Toxoplasma gondii TGGT1_300280 – LSM domain-containing protein

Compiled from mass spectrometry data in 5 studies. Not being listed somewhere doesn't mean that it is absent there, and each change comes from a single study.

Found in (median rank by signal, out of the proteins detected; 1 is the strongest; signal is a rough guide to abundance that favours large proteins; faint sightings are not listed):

* tachyzoites: #700 of 4400 (3 studies, 590 to 1700)
* cultured cells: #620 of 2600 (1 study)

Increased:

* Toxoplasma gondii infection vs uninfected — cultured human cells — quantified only in infected (n=6)